## yars1 (Tyrosine--tRNA ligase, cytoplasmic), Danio rerio [Q6TGS6]

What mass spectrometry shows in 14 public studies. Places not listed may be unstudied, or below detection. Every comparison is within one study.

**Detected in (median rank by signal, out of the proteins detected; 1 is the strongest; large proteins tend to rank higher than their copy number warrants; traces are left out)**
- retina | rank 180 of 1300 (1 study)
- PAC2 cells | rank 450 of 6400 (1 study)
- brain | rank 210 of 800 (1 study)
- embryo | rank 490 of 3800 (3 studies, 210 to 1200)
- liver | rank 650 of 5200 (1 study)
- gastrointestinal tract | rank 400 of 1700 (1 study)
- sperm | rank 940 of 4700 (1 study)
- eye | rank 940 of 2700 (1 study)
- larval trunk | rank 1400 of 5700 (1 study)
- larva | rank 920 of 1300 (1 study)
- endothelial cells | rank 1400 of 2000 (1 study)

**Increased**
- deyolked whole zebrafish larvae | eif2b3 knockout vs wild type | 1.4× (n=3)

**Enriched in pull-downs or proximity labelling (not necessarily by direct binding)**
- BONCAT (DBCO-agarose click) pull-downs from whole zebrafish larvae | AHA-labeled (4 mM, 48 h) vs unlabeled control | 7.5× (n=3)